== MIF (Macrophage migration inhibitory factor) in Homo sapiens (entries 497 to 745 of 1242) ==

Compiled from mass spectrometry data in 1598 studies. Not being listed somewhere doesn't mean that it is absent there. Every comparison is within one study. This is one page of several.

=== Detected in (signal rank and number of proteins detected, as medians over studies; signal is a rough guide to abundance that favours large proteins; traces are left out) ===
interventricular septum; rank 460 of 5400 (1 study)
substantia nigra; rank 440 of 4800 (3 studies, 110 to 1000)
retina; rank 410 of 4100 (2 studies, 79 to 740)
HEL92.1.7 cells; rank 490 of 5800 (1 study)
H1792 cells; rank 340 of 2900 (1 study)
pancreatic stroma; rank 470 of 5300 (1 study)
H226 cells; rank 360 of 3100 (1 study)
BT-474 cells; rank 500 of 5800 (4 studies, 13 to 2500)
cerebellum; rank 400 of 3700 (5 studies, 64 to 1100)
esophageal epithelium; rank 330 of 2500 (1 study)
786-O cells; rank 220 of 1100 (4 studies, 5 to 360)
subplate; rank 190 of 830 (1 study)
drain fluid; rank 250 of 1500 (1 study)
foreskin fibroblasts; rank 360 of 3000 (3 studies, 100 to 4800)
follicular fluid; rank 210 of 980 (1 study)
stratum corneum; rank 400 of 3500 (1 study)
U-937 cells; rank 470 of 4900 (7 studies, 120 to 2400)
MKN cells; rank 320 of 2200 (1 study)
medial ganglionic eminence; rank 180 of 760 (1 study)
urinary bladder; rank 370 of 3100 (2 studies, 250 to 490)
bile; rank 300 of 2000 (2 studies, 300 to 310)
epithelium overlying fibroblastic foci; rank 340 of 2500 (1 study)
UPMD2 cells; rank 380 of 3200 (1 study)
ECRF24 cells; rank 390 of 3300 (1 study)
liver; rank 470 of 4700 (20 studies, middle half 220 to 820)
glomeruli; rank 240 of 1200 (4 studies, 67 to 630)
conventional CD4+ T cells; rank 380 of 3000 (1 study)
HUVEC; rank 550 of 6300 (6 studies, 14 to 1900)
trophoblast stem cells; rank 500 of 5200 (2 studies, 120 to 880)
kidney perfusate; rank 120 of 310 (1 study)
sweat; rank 210 of 920 (2 studies, 200 to 220)
MM6 cells; rank 540 of 5900 (1 study)
gingival crevicular fluid; rank 210 of 880 (1 study)
brain parenchyma; rank 170 of 570 (1 study)
iPSC-derived cardiac cells; rank 580 of 6800 (1 study)
peripheral blood leukemia cells; rank 530 of 5600 (3 studies, 480 to 660)
MOLT-4 cells; rank 530 of 5600 (2 studies, 340 to 720)
synovial fibroblasts; rank 330 of 2200 (3 studies, 48 to 900)
SQ20B cells; rank 400 of 3200 (1 study)
podocytes; rank 350 of 2400 (1 study)
NCI-H838 cells; rank 400 of 3100 (1 study)
luminal progenitor cells; rank 550 of 5800 (1 study)
C-33 A cells; rank 260 of 1400 (1 study)
pelvis; rank 530 of 5400 (1 study)
kidney; rank 380 of 2700 (8 studies, middle half 240 to 750)
lymph node; rank 320 of 2000 (1 study)
mesenchymal stem cells; rank 580 of 6300 (3 studies, 350 to 2400)
A549 cells (Homo sapiens with Influenza A virus); rank 680 of 8600 (3 studies, 460 to 1700)
placenta barrier model; rank 620 of 7000 (1 study)
skin; rank 310 of 1800 (15 studies, middle half 140 to 360)
DAOY cells; rank 570 of 5900 (2 studies, 440 to 700)
saliva; rank 210 of 780 (10 studies, middle half 140 to 250)
ocular surface; rank 300 of 1600 (1 study)
platelets; rank 420 of 3100 (7 studies, 53 to 2400)
ChiPS4 cells; rank 460 of 3900 (1 study)
coronary artery smooth muscle cells; rank 450 of 3600 (2 studies, 340 to 560)
BT12 cells; rank 370 of 2400 (1 study)
type 1 skeletal muscle fibers; rank 330 of 1900 (1 study)
SW1990 cells; rank 640 of 7000 (1 study)
subcutaneous adipose tissue; rank 480 of 3900 (3 studies, 78 to 730)
HFFF-TERT fibroblasts (Homo sapiens with human cytomegalovirus); rank 590 of 5800 (1 study)
breast; rank 340 of 1900 (5 studies, 110 to 2300)
SKOV3-IP1 cells; rank 620 of 6300 (1 study)
iPSC-derived microglia; rank 540 of 4800 (4 studies, 110 to 1700)
breast lobules; rank 240 of 900 (1 study)
meninges; rank 420 of 2800 (2 studies, 300 to 530)
vertebra bone marrow; rank 590 of 5400 (1 study)
prostate cancer cells; rank 540 of 4500 (4 studies, 66 to 1600)
iPSC-derived endothelial cells; rank 670 of 6700 (1 study)
alveoli; rank 310 of 1400 (1 study)
red blood cells; rank 170 of 410 (4 studies, 100 to 170)
regulatory T cells; rank 460 of 3100 (1 study)
naive pluripotent stem cells; rank 540 of 4300 (1 study)
inner limiting membrane; rank 210 of 670 (1 study)
pelvis bone marrow; rank 610 of 5500 (1 study)
PC-3 cells; rank 680 of 6600 (8 studies, middle half 320 to 1300)
KYSE-270 cells; rank 750 of 8300 (1 study)
lateral ganglionic eminence; rank 230 of 770 (1 study)
prostate tumor xenograft; rank 320 of 1500 (1 study)
OCI-Ly1 cells; rank 750 of 7900 (1 study)
bronchoalveolar lavage fluid; rank 370 of 1900 (4 studies, 320 to 410)
neutrophils; rank 490 of 3200 (3 studies, 170 to 910)
uterine fluid; rank 420 of 2400 (1 study)
peripheral blood AML blasts; rank 640 of 5500 (1 study)
HepAD38 cells; rank 570 of 4400 (1 study)
GP2d cells; rank 680 of 6200 (1 study)
skeletal muscle; rank 420 of 2400 (13 studies, middle half 340 to 770)
trophectoderm stem cells; rank 480 of 3000 (1 study)
Mono-Mac-6 cells; rank 670 of 6000 (1 study)
HFF-1 cells (Homo sapiens with Human betaherpesvirus 5); rank 620 of 5100 (1 study)
NB1 cells; rank 800 of 8300 (2 studies, 68 to 1500)
glioblastoma tumor; rank 490 of 3100 (1 study)
MDA-MB-468 cells; rank 670 of 5600 (5 studies, 120 to 1200)
acute myeloid leukemia cells; rank 590 of 4300 (1 study)
CHLA-266 cells; rank 470 of 2700 (1 study)
SU.86.86 cells; rank 800 of 7900 (1 study)
KM12C cells; rank 740 of 6800 (1 study)
hippocampal graft (Homo sapiens with Mus musculus); rank 790 of 7600 (1 study)
SCC61 cells; rank 520 of 3300 (1 study)
blood neutrophils; rank 530 of 3500 (10 studies, middle half 200 to 680)
brown adipocytes; rank 500 of 3100 (1 study)
cerebral arteries; rank 190 of 430 (1 study)
carotid atherosclerotic plaque; rank 510 of 3000 (2 studies, 340 to 670)
cardiac fibroblasts; rank 520 of 3200 (2 studies, 230 to 810)
fibroblastic foci; rank 480 of 2700 (1 study)
cancer-associated fibroblasts; rank 760 of 6700 (2 studies, 51 to 1500)
embryonic stem cells; rank 780 of 7100 (6 studies, 80 to 4800)
lung fibroblasts on scaffold; rank 190 of 390 (1 study)
C-28/I2 cells; rank 590 of 3800 (1 study)
OECM-1 cells; rank 780 of 6700 (1 study)
HCA2 fibroblasts; rank 420 of 2000 (1 study)
PNT1A cells; rank 700 of 5300 (1 study)
visceral adipose tissue; rank 430 of 2000 (2 studies, 400 to 460)
A-498 cells; rank 710 of 5300 (2 studies, 150 to 1300)
colon mucosa; rank 560 of 3300 (3 studies, 230 to 670)
RERF-LC-KJ cells; rank 560 of 3300 (1 study)
soleus muscle; rank 750 of 5800 (1 study)
saliva (microbial community with Homo sapiens); rank 340 of 1100 (1 study)
TEX cells; rank 830 of 6800 (1 study)
HFFF-TERT fibroblasts; rank 840 of 6900 (2 studies, 560 to 1100)
hepatic stellate cells; rank 810 of 6400 (1 study)
myotubes; rank 510 of 2500 (3 studies, 260 to 520)
iPSC-derived retinal pigment epithelium; rank 890 of 7600 (1 study)
triple-negative breast cancer cells; rank 490 of 2300 (1 study)
KBM-7 cells; rank 900 of 7500 (1 study)
liver sinusoidal endothelial cells; rank 860 of 6800 (1 study)
cultured cancer cells; rank 960 of 8300 (1 study)
bone marrow mesenchymal stem cells; rank 660 of 4000 (3 studies, 100 to 4600)
skull; rank 680 of 4200 (2 studies, 240 to 1100)
epidermis; rank 400 of 1400 (2 studies, 310 to 490)
vitreous humor; rank 260 of 600 (2 studies, 230 to 290)
cartilage; rank 270 of 620 (1 study)
kidney tubulointerstitium; rank 880 of 6800 (1 study)
Ewing sarcoma xenograft tumors (Homo sapiens with Mus musculus); rank 800 of 5600 (1 study)
monocytes; rank 580 of 3000 (3 studies, 240 to 830)
left ventricle myocardium; rank 550 of 2700 (3 studies, 110 to 1100)
ascending colon; rank 520 of 2300 (1 study)
glomerulus; rank 460 of 1800 (5 studies, 81 to 860)
breast milk; rank 230 of 460 (1 study)
293T cells (Homo sapiens with Severe acute respiratory syndrome coronavirus 2); rank 950 of 7600 (1 study)
inner annulus fibrosus; rank 340 of 970 (1 study)
MSTO-211H spheroids; rank 210 of 360 (1 study)
tumor-associated macrophages; rank 750 of 4700 (2 studies, 660 to 840)
MDA-MB-231-LM2 cells; rank 830 of 5600 (1 study)
articular cartilage; rank 280 of 630 (3 studies, 180 to 760)
surgical drain fluid; rank 460 of 1700 (1 study)
tubulointerstitium; rank 400 of 1300 (1 study)
1321N1 cells; rank 1200 of 11000 (1 study)
HFFF-TERT fibroblasts (Homo sapiens with Vaccinia virus); rank 940 of 6900 (2 studies, 620 to 1300)
right ventricle myocardium; rank 580 of 2600 (1 study)
metastatic pancreatic ductal adenocarcinoma tumor; rank 940 of 7000 (1 study)
hepatocyte spheroids; rank 640 of 3200 (3 studies, 240 to 1200)
293T cells; rank 830 of 5400 (2 studies, 350 to 1300)
urothelial cells (Homo sapiens with BK polyomavirus); rank 1000 of 7500 (1 study)
mural thrombus; rank 480 of 1700 (1 study)
monocyte-derived dendritic cells; rank 530 of 2100 (1 study)
hTERT RPE-1 cells; rank 980 of 7100 (3 studies, 37 to 1900)
right atrium; rank 840 of 5200 (2 studies, 360 to 1300)
CD4+ CAR-T cells; rank 830 of 5100 (1 study)
premotor cortex; rank 710 of 3700 (1 study)
NCI-H1568 cells; rank 1000 of 7200 (1 study)
urothelial cells; rank 1000 of 7500 (1 study)
Huh1 cells; rank 920 of 5900 (2 studies, 34 to 1800)
pancreas; rank 610 of 2600 (6 studies, 53 to 4300)
outer annulus fibrosus; rank 470 of 1500 (1 study)
infected red blood cells (Plasmodium falciparum with Homo sapiens); rank 530 of 1900 (1 study)
T-ALL cells; rank 840 of 4800 (2 studies, 640 to 1000)
cortical plate; rank 620 of 2600 (1 study)
lung tumor; rank 840 of 4700 (5 studies, 330 to 1500)
cervix; rank 260 of 460 (1 study)
NALM-6 cells; rank 1100 of 8100 (1 study)
CD4+CCR6+ T cells; rank 870 of 5000 (1 study)
leukocytes; rank 370 of 880 (1 study)
Flp-In T-REx 293 cells; rank 1100 of 8300 (1 study)
BeWo b30 cells; rank 800 of 4000 (1 study)
NCI-H23 cells; rank 940 of 5400 (2 studies, 54 to 1800)
iPS cells; rank 790 of 3800 (4 studies, 210 to 1000)
skeletal muscle myotubes; rank 770 of 3400 (2 studies, 53 to 1500)
duodenum; rank 500 of 1500 (1 study)
synovial fluid; rank 290 of 490 (1 study)
adipocytes; rank 810 of 3700 (2 studies, 97 to 1500)
pericytes (Homo sapiens with Human immunodeficiency virus 1 with Severe acute respiratory syndrome coronavirus 2); rank 1100 of 6500 (1 study)
hepatocytes; rank 790 of 3500 (7 studies, 240 to 1900)
urine; rank 610 of 2100 (6 studies, 330 to 1200)
ovarian carcinoma; rank 890 of 4400 (1 study)
dermis; rank 640 of 2300 (3 studies, 400 to 900)
colon goblet cells; rank 1100 of 6800 (1 study)
type 2 skeletal muscle fibers; rank 590 of 1900 (1 study)
OCI cells; rank 720 of 2900 (1 study)
LNCaP-abl cells; rank 590 of 1900 (1 study)
vertebra; rank 1000 of 5700 (1 study)
hCMEC/D3 cells; rank 1000 of 5500 (2 studies, 54 to 2000)
monocytes (Homo sapiens with Zika virus); rank 730 of 2800 (1 study)
aqueous humor; rank 360 of 700 (3 studies, 290 to 480)
skeletal muscle fibers; rank 660 of 2300 (6 studies, 440 to 1300)
UM-UC-3 cells; rank 890 of 4100 (2 studies, 190 to 1600)
fibroblasts (Homo sapiens with human cytomegalovirus); rank 1100 of 6600 (1 study)
cerebrospinal fluid; rank 450 of 1000 (9 studies, middle half 340 to 500)
RMG-1 cells; rank 710 of 2500 (1 study)
craniopharyngioma; rank 850 of 3600 (1 study)
sputum; rank 530 of 1400 (4 studies, 240 to 1200)
SF188 cells; rank 750 of 2800 (1 study)
decidua; rank 630 of 1900 (1 study)
KM12SM cells; rank 1200 of 6700 (1 study)
valve interstitial cells; rank 1300 of 7600 (1 study)
differentiated neural progenitor cells; rank 1100 of 5900 (1 study)
nasal secretions; rank 560 of 1400 (1 study)
cortical organoids; rank 960 of 4100 (4 studies, 130 to 1800)
mammary xenograft tumor (Homo sapiens with Mus musculus); rank 1400 of 8100 (1 study)
sonicate fluid; rank 650 of 1900 (2 studies, 210 to 1100)
ventricular zone; rank 780 of 2600 (1 study)
OE19 cells; rank 870 of 3200 (1 study)
left atrial appendage; rank 720 of 2200 (1 study)
small intestine epithelium; rank 460 of 890 (1 study)
transplanted colon organoids; rank 1100 of 4700 (1 study)
Calu-3 cells (Homo sapiens with Severe acute respiratory syndrome coronavirus 2); rank 1300 of 7400 (4 studies, 27 to 4400)
KMS-34 cells; rank 1100 of 4700 (1 study)
NLF cells; rank 930 of 3600 (1 study)
SiHa cells; rank 600 of 1400 (1 study)
pericytes (Homo sapiens with Severe acute respiratory syndrome coronavirus 2); rank 1300 of 6500 (1 study)
ABC-1 cells; rank 920 of 3300 (1 study)
chronic lymphocytic leukemia cells; rank 1000 of 4000 (2 studies, 22 to 2000)
arterial media; rank 420 of 670 (1 study)
heart left ventricle; rank 900 of 3100 (5 studies, 300 to 1200)
macrophages; rank 970 of 3600 (2 studies, 630 to 1300)
GAMG cells; rank 1400 of 7000 (2 studies, 570 to 2200)
coronary artery; rank 490 of 880 (1 study)
Caco-2 cells (Homo sapiens with Severe acute respiratory syndrome coronavirus 2); rank 1200 of 5100 (4 studies, 280 to 1800)
bone marrow stromal stem cells; rank 1000 of 3700 (1 study)
nasal mucosa; rank 820 of 2400 (2 studies, 310 to 1300)
Ishikawa cells; rank 1200 of 5400 (2 studies, 130 to 2300)
A549-hACE2 cells; rank 1400 of 6700 (1 study)
low-grade serous ovarian carcinoma cell lines; rank 1300 of 5500 (1 study)
blood plasma; rank 530 of 960 (2 studies, 520 to 540)
LGG275 astrocytoma cells; rank 1300 of 5300 (1 study)
pleura; rank 1300 of 5500 (1 study)
intracellular in epithelial cells (Pseudomonas aeruginosa with Homo sapiens); rank 1200 of 4200 (1 study)
BT-549 cells; rank 1400 of 5900 (4 studies, 51 to 2800)
GSC456 glioblastoma stem cells; rank 1500 of 7000 (1 study)
pancreatic stellate cells; rank 920 of 2600 (2 studies, 8 to 1800)
neuroblastoma cells; rank 940 of 2700 (2 studies, 200 to 1700)
wound fluid; rank 500 of 750 (1 study)
A549-hACE2 cells (Homo sapiens with Severe acute respiratory syndrome coronavirus 2); rank 1500 of 6700 (1 study)
LS1034 cells; rank 1600 of 7900 (1 study)
lymphoblastoid cells; rank 1100 of 3600 (2 studies, 780 to 1400)
glioblastoma stem cells; rank 1000 of 2900 (2 studies, 340 to 1700)
ERα-CALUX cells; rank 1300 of 4700 (1 study)
intermediate monocytes; rank 1200 of 4100 (1 study)
renal proximal tubular epithelial cells; rank 1600 of 7500 (1 study)